## TG 16:0_16:0_20:3

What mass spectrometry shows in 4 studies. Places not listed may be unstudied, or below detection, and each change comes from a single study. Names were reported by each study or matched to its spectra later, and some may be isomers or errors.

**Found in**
* whole organism (Caenorhabditis elegans)	1 study
* U2OS cells (Homo sapiens)	1 study
* blood plasma (Homo sapiens)	1 study
* bone marrow-derived macrophages (Mus musculus)	1 study

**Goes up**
* diabetic kidney disease vs healthy control — blood plasma of adult human donors — 1.6x (n=15)
* LPS plus IFNγ vs untreated — bone marrow-derived macrophages from mice — 10x (n=4)
* dimerizer (8 h) vs untreated — human U2OS osteosarcoma cells expressing Dmr-PERK — 2.1x (n=3)
* dimerizer (24 h) vs untreated — human U2OS osteosarcoma cells expressing Dmr-PERK — 3.4x (n=3)

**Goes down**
* tif-IA RNAi vs control RNAi, day 2 of adulthood — whole Caenorhabditis elegans worms fed RNAi bacteria — 1.7x (n=5)
* day 12 vs day 2 of adulthood, control RNAi — whole Caenorhabditis elegans worms fed RNAi bacteria — 2.1x (n=5)